## Streptococcus pyogenes SF370 yebC deletion versus yebC-complemented strain in mid-logarithmic phase

Whole-cell proteomes of a Streptococcus pyogenes SF370 yebC deletion mutant were compared with the same mutant after yebC had been restored, both grown in THY broth to mid-logarithmic phase. Comparing against the complemented strain helps separate effects of losing YebC from unrelated changes in the mutant background. YebC, long annotated as a probable transcriptional regulator, was found in this study to be a conserved protein that binds 23S rRNA and relieves ribosome stalling at proline-rich stretches.

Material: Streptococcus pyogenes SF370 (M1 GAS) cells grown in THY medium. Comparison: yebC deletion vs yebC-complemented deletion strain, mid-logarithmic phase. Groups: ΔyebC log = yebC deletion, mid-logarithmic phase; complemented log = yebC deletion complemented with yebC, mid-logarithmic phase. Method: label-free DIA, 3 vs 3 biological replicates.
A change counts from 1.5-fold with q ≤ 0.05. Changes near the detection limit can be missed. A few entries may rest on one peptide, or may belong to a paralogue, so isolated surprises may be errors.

Of 1324 proteins compared, 4 were higher and 10 lower in “ΔyebC log” than in “complemented log”.

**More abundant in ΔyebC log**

| symbol | description | factor | q |
| --- | --- | --- | --- |
| nga |  | 8.4-fold | 0.05 |
| SPy_1110 | Malic enzyme ((S)-malate:NAD+ oxidoreductase (Decarboxylating)) | 3.4-fold | 0.05 |
| ska | Streptokinase A | 2.9-fold | 0.05 |
| pepDA | Probable dipeptidase A | 1.7-fold | 0.02 |

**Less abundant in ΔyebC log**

| symbol | protein name | factor | q |
| --- | --- | --- | --- |
| SPy_0316 | Probable transcriptional regulatory protein SPy_0316/M5005_Spy0269 | 470-fold | 0.02 |
| SPy_0145 | Translation initiation inhibitor | 2-fold | 0.04 |
| pmi |  | 1.8-fold | 0.02 |
| xseA | Exodeoxyribonuclease 7 large subunit | 1.8-fold | 0.02 |
| prsA2 | Foldase protein PrsA 2 | 1.7-fold | 0.02 |
| smc |  | 1.7-fold | 0.05 |
| SPy_1294 | Maltose/maltodextrin-binding protein | 1.6-fold | 0.05 |
| SPy_1734 | N-acetyltransferase domain-containing protein | 1.6-fold | 0.03 |
| thiI | Probable tRNA sulfurtransferase | 1.6-fold | 0.02 |
| ftsH |  | 1.5-fold | 0.02 |

YebC (probable transcriptional regulatory protein SPy_0316) is strongly depleted in the deletion strain, confirming the genotype. NAD-glycohydrolase (nga), a secreted toxin, shows the largest increase. Malic enzyme, streptokinase A and dipeptidase A also rise more modestly.